# PC 14:0_20:1

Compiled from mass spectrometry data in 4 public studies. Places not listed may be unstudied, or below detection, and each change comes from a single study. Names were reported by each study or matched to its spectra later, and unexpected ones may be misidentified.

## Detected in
MCF-7 cells (Homo sapiens) | 1 study
T-47D cells (Homo sapiens) | 1 study
A549 cells (Homo sapiens) | 1 study
bone marrow-derived macrophages (Mus musculus) | 1 study
white adipose tissue (Myotis lucifugus) | 1 study

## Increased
TLR2 ligand (48 h) vs untreated [bone marrow-derived macrophages from male C57BL/6J mice]: quantified only in TLR2 (n=4)
TLR7 ligand (48 h) vs untreated [bone marrow-derived macrophages from male C57BL/6J mice]: quantified only in TLR7 (n=4)
TLR9 ligand (48 h) vs untreated [bone marrow-derived macrophages from male C57BL/6J mice]: quantified only in TLR9 (n=4)
TLR3 ligand (24 h) vs untreated [bone marrow-derived macrophages differentiated in culture from C57BL/6J mice]: 1.9x (n=4)
TLR4 ligand (24 h) vs untreated [bone marrow-derived macrophages differentiated in culture from C57BL/6J mice]: 1.7x (n=4)
TLR2 ligand (48 h) vs untreated [bone marrow-derived macrophages differentiated in culture from C57BL/6J mice]: 2.4x (n=4)
TLR3 ligand (48 h) vs untreated [bone marrow-derived macrophages differentiated in culture from C57BL/6J mice]: 2.2x (n=4); this study has 3 more such comparisons
TLR2 ligand (48 h) vs untreated, wild type [bone marrow-derived macrophages from C57BL/6J mice]: 2.4x (n=4)
TLR3 ligand (48 h) vs untreated, wild type [bone marrow-derived macrophages from C57BL/6J mice]: 2.9x (n=3)
TLR4 ligand (48 h) vs untreated, wild type [bone marrow-derived macrophages from C57BL/6J mice]: 2.8x (n=4)
TLR2 ligand (48 h) vs untreated, TRIF knockout [bone marrow-derived macrophages from C57BL/6J mice]: 1.7x (n=4); this study has 2 more such comparisons
TLR2 ligand (48 h) vs untreated [bone marrow-derived macrophages from C57BL/6J mice]: 2.4x (n=4)
TLR3 ligand (48 h) vs untreated [bone marrow-derived macrophages from C57BL/6J mice]: 3.5x (n=4)
TLR4 ligand (48 h) vs untreated [bone marrow-derived macrophages from C57BL/6J mice]: 3.6x (n=4)
TLR7 ligand (48 h) vs untreated [bone marrow-derived macrophages from C57BL/6J mice]: 3.8x (n=4); this study has 2 more such comparisons
TLR3 ligand vs untreated [bone marrow-derived macrophages from C57BL/6J mice, wild-type]: 3x (n=4)
TLR4 ligand vs untreated [bone marrow-derived macrophages from C57BL/6J mice, wild-type]: 3.3x (n=4)
TLR4 ligand plus interferon-gamma vs untreated [bone marrow-derived macrophages from C57BL/6J mice, wild-type]: 2.6x (n=4)
TLR4 ligand vs untreated, in IFNAR knockout cells [bone marrow-derived macrophages from C57BL/6J mice, IFNAR knockout]: 1.9x (n=4)

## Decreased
giredestrant (7 days) vs DMSO [human MCF-7 breast cancer cells]: 1.6x (n=4)
giredestrant (14 days) vs DMSO [human MCF-7 breast cancer cells]: 1.7x (n=4)
giredestrant (1 nM, 7 days) vs DMSO [human MCF-7 breast cancer cells]: 1.8x (n=4)
giredestrant plus palbociclib (7 days) vs DMSO [human MCF-7 breast cancer cells]: 2x (n=4)
giredestrant (1 nM, 7 days) vs DMSO [human T-47D breast cancer cells]: 1.8x (n=4)
giredestrant plus palbociclib (7 days) vs DMSO [human T-47D breast cancer cells]: 2.4x (n=4)